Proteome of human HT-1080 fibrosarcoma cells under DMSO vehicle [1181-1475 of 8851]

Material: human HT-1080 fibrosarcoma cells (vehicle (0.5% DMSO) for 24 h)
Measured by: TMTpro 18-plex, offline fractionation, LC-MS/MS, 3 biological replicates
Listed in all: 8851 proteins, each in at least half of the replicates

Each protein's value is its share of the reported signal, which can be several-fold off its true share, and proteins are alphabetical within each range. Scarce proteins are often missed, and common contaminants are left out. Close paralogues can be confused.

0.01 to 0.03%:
ABHD10 Palmitoyl-protein thioesterase ABHD10, mitochondrial
ABHD14B Putative protein-lysine deacylase ABHD14B
ACAD9 Complex I assembly factor ACAD9, mitochondrial
ACAP2 Arf-GAP with coiled-coil, ANK repeat and PH domain-containing protein 2
ACTL6A Actin-like protein 6A
ACY1 Aminoacylase-1
ADAM10 Disintegrin and metalloproteinase domain-containing protein 10
ADK Adenosine kinase
AFDN Isoform of P55196, Afadin, adherens junction formation factor
AFG2A Isoform of Q8NB90, vesicle-fusing ATPase
AKR1A1 Aldo-keto reductase family 1 member A1
ALDH16A1 Aldehyde dehydrogenase family 16 member A1
ALDH2 Aldehyde dehydrogenase, mitochondrial
AMPD2 AMP deaminase 2
AP1M1 AP-1 complex subunit mu-1
ARAP1 Arf-GAP with Rho-GAP domain, ANK repeat and PH domain-containing protein 1
ARID1A AT-rich interactive domain-containing protein 1A
ARPC1B Actin-related protein 2/3 complex subunit 1B
ARPC5 Actin-related protein 2/3 complex subunit 5
ATP13A1 Endoplasmic reticulum transmembrane helix translocase
ATP6V1E1 V-type proton ATPase subunit E 1
ATP6V1G1 V-type proton ATPase subunit G 1
ATXN2 Ataxin-2
BAG3 BAG family molecular chaperone regulator 3
BIN1 Myc box-dependent-interacting protein 1
BIRC6 Isoform of Q9NR09, Baculoviral IAP repeat containing 6
BPTF Isoform of Q12830, Bromodomain PHD finger transcription factor
C1QBP Complement component 1 Q subcomponent-binding protein, mitochondrial
CCDC124 Coiled-coil domain-containing protein 124
CD2AP CD2-associated protein
CDC73 Parafibromin
CDH13 Cadherin-13
CDK11B Cyclin-dependent kinase 11B
CEP290 Isoform of O15078, Centrosomal protein 290
CFL2 Cofilin-2
CHERP Calcium homeostasis endoplasmic reticulum protein
CHORDC1 Cysteine and histidine-rich domain-containing protein 1
CHP1 Calcineurin B homologous protein 1
CLTB Clathrin light chain B
CNDP2 Cytosolic non-specific dipeptidase
CNN3 Calponin-3
CNP 2',3'-cyclic-nucleotide 3'-phosphodiesterase
COPS2 COP9 signalosome complex subunit 2
COPS3 COP9 signalosome complex subunit 3
COX5B Cytochrome c oxidase subunit 5B, mitochondrial
CPOX Oxygen-dependent coproporphyrinogen-III oxidase, mitochondrial
CSK Tyrosine-protein kinase CSK
CSNK2A1 Casein kinase II subunit alpha
CSTF2 Cleavage stimulation factor subunit 2
CUL1 Cullin-1
CUL4A Cullin-4A
DBI Acyl-CoA-binding protein
DBN1 Drebrin
DBNL Drebrin-like protein
DDAH1 N(G),N(G)-dimethylarginine dimethylaminohydrolase 1
DDX23 Probable ATP-dependent RNA helicase DDX23
DDX50 ATP-dependent RNA helicase DDX50
DHCR7 Isoform of Q9UBM7, 7-dehydrocholesterol reductase
DHX16 Pre-mRNA-splicing factor ATP-dependent RNA helicase DHX16
DHX29 ATP-dependent RNA helicase DHX29
DHX36 ATP-dependent DNA/RNA helicase DHX36
DIDO1 Death-inducer obliterator 1
DIP2B Disco-interacting protein 2 homolog B
DNAJA3 DnaJ homolog subfamily A member 3, mitochondrial
DNAJC9 DnaJ homolog subfamily C member 9
DPM1 Isoform of O60762, Dolichol-phosphate mannosyltransferase subunit 1
DSG2 Desmoglein-2
ECHS1 Enoyl-CoA hydratase, mitochondrial
EHD1 EH domain-containing protein 1
EIF2B2 Translation initiation factor eIF2B subunit beta
EIF3K Eukaryotic translation initiation factor 3 subunit K
EIF4E Eukaryotic translation initiation factor 4E
EIF4G3 Isoform of O43432, Eukaryotic translation initiation factor 4 gamma 3
ELOA Elongin-A
ELP1 Isoform of O95163, Elongator complex protein 1
EMD Emerin
EMG1 Ribosomal RNA small subunit methyltransferase NEP1
ERAP1 Endoplasmic reticulum aminopeptidase 1
ERGIC1 Endoplasmic reticulum-Golgi intermediate compartment protein 1
ERGIC3 Isoform of Q9Y282, Endoplasmic reticulum-Golgi intermediate compartment protein
ESD S-formylglutathione hydrolase
ESYT2 Extended synaptotagmin-2
FABP5 Fatty acid-binding protein 5
FAF1 FAS-associated factor 1
FAM136A Isoform of Q96C01, Protein FAM136A
FAM3C Protein FAM3C
FDPS Farnesyl pyrophosphate synthase
FHOD1 FH1/FH2 domain-containing protein 1
FNDC3B Fibronectin type III domain-containing protein 3B
FOXK1 Forkhead box protein K1
G3BP2 Ras GTPase-activating protein-binding protein 2
GALNT7 Isoform of Q86SF2, Polypeptide N-acetylgalactosaminyltransferase
GBE1 1,4-alpha-glucan-branching enzyme
GBF1 Isoform of Q92538, Golgi brefeldin A resistant guanine nucleotide exchange factor 1
GDI1 Rab GDP dissociation inhibitor alpha
GIGYF2 GRB10-interacting GYF protein 2
GNAI2 Guanine nucleotide-binding protein G(i) subunit alpha-2
GNPDA1 Glucosamine-6-phosphate deaminase 1
GPS1 Isoform of Q13098, G protein pathway suppressor 1
GRHPR Glyoxylate reductase/hydroxypyruvate reductase
GSTM3 Glutathione S-transferase Mu 3
HACD3 Very-long-chain (3R)-3-hydroxyacyl-CoA dehydratase 3
HAT1 Histone acetyltransferase type B catalytic subunit
HBS1L HBS1-like protein
HDAC2 Histone deacetylase 2
HMGB2 High mobility group protein B2
HMGCS1 Hydroxymethylglutaryl-CoA synthase, cytoplasmic
HNRNPH3 Heterogeneous nuclear ribonucleoprotein H3
HOOK3 Protein Hook homolog 3
HSPA13 Heat shock 70 kDa protein 13
IK Protein Red
ITSN2 Intersectin-2
IVD Isovaleryl-CoA dehydrogenase, mitochondrial
JPT1 Jupiter microtubule associated homolog 1
KDM3B Lysine-specific demethylase 3B
KIF11 Kinesin-like protein KIF11
KIF4A Chromosome-associated kinesin KIF4A
KPNA3 Importin subunit alpha-4
KPNA6 Importin subunit alpha-7
LAMB1 Laminin subunit beta-1
LAMP2 Lysosome-associated membrane glycoprotein 2
LANCL1 Glutathione S-transferase LANCL1
LNPEP Leucyl-cystinyl aminopeptidase
LRBA Isoform of P50851, LPS responsive beige-like anchor protein
LRP1 Prolow-density lipoprotein receptor-related protein 1
LYPLA2 Acyl-protein thioesterase 2
MAD1L1 Mitotic spindle assembly checkpoint protein MAD1
MAP7D1 MAP7 domain-containing protein 1
MARCKSL1 MARCKS-related protein
MAT2B Isoform of Q9NZL9, Methionine adenosyltransferase 2 subunit beta
MCTS1 Malignant T-cell-amplified sequence 1
MLEC Malectin
MOB4 MOB-like protein phocein
MOGS Mannosyl-oligosaccharide glucosidase
MPHOSPH10 U3 small nucleolar ribonucleoprotein protein MPP10
MRPL1 Large ribosomal subunit protein uL1m
MRPL12 Large ribosomal subunit protein bL12m
MRPL19 Large ribosomal subunit protein bL19m
MRPL47 Large ribosomal subunit protein uL29m
MRPS23 Small ribosomal subunit protein mS23
MRPS34 Isoform of P82930, Mitochondrial ribosomal protein S34
MRPS5 Small ribosomal subunit protein uS5m
MTCH2 Mitochondrial carrier homolog 2
MTOR Serine/threonine-protein kinase mTOR
MTPN Myotrophin
NBAS NBAS subunit of NRZ tethering complex
NCOR2 Nuclear receptor corepressor 2
NDUFA12 NADH dehydrogenase [ubiquinone] 1 alpha subcomplex subunit 12
NDUFA4 Cytochrome c oxidase subunit NDUFA4
NDUFA9 NADH dehydrogenase [ubiquinone] 1 alpha subcomplex subunit 9, mitochondrial
NDUFB10 NADH dehydrogenase [ubiquinone] 1 beta subcomplex subunit 10
NDUFS3 NADH dehydrogenase [ubiquinone] iron-sulfur protein 3, mitochondrial
NDUFV2 Isoform of P19404, NADH dehydrogenase [ubiquinone] flavoprotein 2, mitochondrial
NEDD4L E3 ubiquitin-protein ligase NEDD4-like
NFXL1 NF-X1-type zinc finger protein NFXL1
NHLRC2 NHL repeat-containing protein 2
NIT2 Omega-amidase NIT2
NOL10 Nucleolar protein 10
NOL6 Nucleolar protein 6
NPTN Neuroplastin
NSDHL Sterol-4-alpha-carboxylate 3-dehydrogenase, decarboxylating
NUDCD1 NudC domain-containing protein 1
NUFIP2 FMR1-interacting protein NUFIP2
NUP107 Nuclear pore complex protein Nup107
NUP54 Isoform of Q7Z3B4, Nucleoporin 54
NUTF2 Nuclear transport factor 2
OCIAD2 OCIA domain-containing protein 2
OGT UDP-N-acetylglucosamine--peptide N-acetylglucosaminyltransferase 110 kDa subunit
OSBPL8 Oxysterol-binding protein-related protein 8
OTUB1 Ubiquitin thioesterase OTUB1
OXCT1 Succinyl-CoA:3-ketoacid coenzyme A transferase 1, mitochondrial
P3H1 Prolyl 3-hydroxylase 1
P4HA2 Prolyl 4-hydroxylase subunit alpha-2
PABPN1 Polyadenylate-binding protein 2
PAFAH1B1 Isoform of P43034, Platelet-activating factor acetylhydrolase IB subunit alpha
PAIP1 Polyadenylate-binding protein-interacting protein 1
PAK1IP1 p21-activated protein kinase-interacting protein 1
PBK Lymphokine-activated killer T-cell-originated protein kinase
PCID2 PCI domain-containing protein 2
PCMT1 Protein-L-isoaspartate(D-aspartate) O-methyltransferase
PCYT1A Choline-phosphate cytidylyltransferase A
PDCD10 Programmed cell death protein 10
PDCD4 Programmed cell death protein 4
PDHB Pyruvate dehydrogenase E1 component subunit beta, mitochondrial
PDLIM5 PDZ and LIM domain protein 5
PEA15 Astrocytic phosphoprotein PEA-15
PFDN2 Prefoldin subunit 2
PFKM ATP-dependent 6-phosphofructokinase, muscle type
PGLS 6-phosphogluconolactonase
PGM1 Phosphoglucomutase-1
PGRMC1 Membrane-associated progesterone receptor component 1
PHPT1 14 kDa phosphohistidine phosphatase
PLBD2 Putative phospholipase B-like 2
PLXNA1 Plexin-A1
PLXNB2 Plexin-B2
PMPCA Mitochondrial-processing peptidase subunit alpha
PMPCB Mitochondrial-processing peptidase subunit beta
POLD1 Isoform of P28340, DNA polymerase
POLR1C DNA-directed RNA polymerases I and III subunit RPAC1
POLR1E DNA-directed RNA polymerase I subunit RPA49
POLR2H DNA-directed RNA polymerases I, II, and III subunit RPABC3
PPA2 Inorganic pyrophosphatase 2, mitochondrial
PPAN-P2RY11 PPAN-P2RY11 readthrough, HCG2039996
PPP1CA Serine/threonine-protein phosphatase PP1-alpha catalytic subunit
PPP1CC Serine/threonine-protein phosphatase PP1-gamma catalytic subunit
PPP1R18 Phostensin
PPP6C Serine/threonine-protein phosphatase 6 catalytic subunit
PPP6R3 Serine/threonine-protein phosphatase 6 regulatory subunit 3
PRP4K Serine/threonine-protein kinase PRP4 homolog
PRPF4 U4/U6 small nuclear ribonucleoprotein Prp4
PRPS2 Ribose-phosphate pyrophosphokinase 2
PSMA5 Proteasome subunit alpha type-5
PSME2 Isoform of Q9UL46, Proteasome activator subunit 2
PTCD3 Small ribosomal subunit protein mS39
PTPN12 Tyrosine-protein phosphatase non-receptor type 12
PTTG1IP Pituitary tumor-transforming gene 1 protein-interacting protein
RAB3GAP1 Rab3 GTPase-activating protein catalytic subunit
RAP2B Ras-related protein Rap-2b
RASA1 Ras GTPase-activating protein 1
RBM17 Splicing factor 45
RBM4B RNA-binding protein 4B
RBM6 RNA-binding protein 6
RCN2 Reticulocalbin-2
RER1 Protein RER1
RFC2 Replication factor C subunit 2
RFC4 Replication factor C subunit 4
RPLP1 Large ribosomal subunit protein P1
RPS4Y1 Small ribosomal subunit protein eS4, Y isoform 1
RRP1B Ribosomal RNA processing protein 1 homolog B
RSF1 Remodeling and spacing factor 1
SART1 U4/U6.U5 tri-snRNP-associated protein 1
SCFD1 Sec1 family domain-containing protein 1
SDAD1 Protein SDA1 homolog
SEC11A Signal peptidase complex catalytic subunit SEC11A
SEC23B Protein transport protein Sec23B
SEC62 Translocation protein SEC62
SF1 Splicing factor 1
SGTA Isoform of O43765, Small glutamine rich tetratricopeptide repeat co-chaperone alpha
SH3GL1 Endophilin-A2
SH3KBP1 Isoform of Q96B97, SH3 domain containing kinase binding protein 1
SIN3A Isoform of Q96ST3, SIN3 transcription regulator family member A
SLIRP SRA stem-loop-interacting RNA-binding protein, mitochondrial
SMARCD1 SWI/SNF-related matrix-associated actin-dependent regulator of chromatin subfamily D member 1
SNRPB Small nuclear ribonucleoprotein-associated proteins B and B'
SPARC SPARC
SPART Spartin
SPATS2L SPATS2-like protein
SPCS2 Isoform of Q15005, Signal peptidase complex subunit 2
SPCS3 Signal peptidase complex subunit 3
SRI Isoform of P30626, Sorcin
SRSF9 Serine/arginine-rich splicing factor 9
STAG2 Cohesin subunit SA-2
STAU1 Double-stranded RNA-binding protein Staufen homolog 1
STEAP3 Metalloreductase STEAP3
STOML2 Stomatin-like protein 2, mitochondrial
STUB1 E3 ubiquitin-protein ligase CHIP
SUCLA2 Succinate--CoA ligase [ADP-forming] subunit beta, mitochondrial
SUN1 SUN domain-containing protein 1
SYNE1 Isoform of Q8NF91, Spectrin repeat containing nuclear envelope protein 1
TACC1 Transforming acidic coiled-coil-containing protein 1
TEX10 Testis-expressed protein 10
TFG Isoform of Q92734, Trafficking from ER to golgi regulator
TGOLN2 Trans-Golgi network integral membrane protein 2
THUMPD1 THUMP domain-containing protein 1
THYN1 Thymocyte nuclear protein 1
TIMM50 Mitochondrial import inner membrane translocase subunit TIM50
TM9SF2 Transmembrane 9 superfamily member 2
TMA16 Isoform of Q96EY4, Translation machinery-associated protein 16
TOR1AIP1 Torsin-1A-interacting protein 1
TPM3 Isoform of P06753, Tropomyosin 3
TPX2 Targeting protein for Xklp2
TRIP12 Isoform of Q14669, E3 ubiquitin-protein ligase
TRPV2 Transient receptor potential cation channel subfamily V member 2
TRRAP Isoform of Q9Y4A5, Transformation/transcription domain associated protein
TSNAX Translin-associated protein X
TSR1 Pre-rRNA-processing protein TSR1 homolog
TWF2 Twinfilin-2
UBA5 Ubiquitin-like modifier-activating enzyme 5
UBASH3B Ubiquitin-associated and SH3 domain-containing protein B
UBR7 Putative E3 ubiquitin-protein ligase UBR7
UCHL5 Ubiquitin carboxyl-terminal hydrolase isozyme L5
USP15 Ubiquitin carboxyl-terminal hydrolase 15
USP39 Ubiquitin carboxyl-terminal hydrolase 39
UTP4 U3 small nucleolar RNA-associated protein 4 homolog
VPS13C Intermembrane lipid transfer protein VPS13C
WDR18 WD repeat-containing protein 18
YKT6 Synaptobrevin homolog YKT6
YTHDF2 YTH domain-containing family protein 2
YWHAH 14-3-3 protein eta
ZC3HAV1 Isoform of Q7Z2W4, Zinc finger CCCH-type containing, antiviral 1
ZMPSTE24 CAAX prenyl protease 1 homolog
ZMYND8 MYND-type zinc finger-containing chromatin reader ZMYND8
ZNF638 Zinc finger protein 638
ZPR1 Zinc finger protein ZPR1
ZRANB2 Zinc finger Ran-binding domain-containing protein 2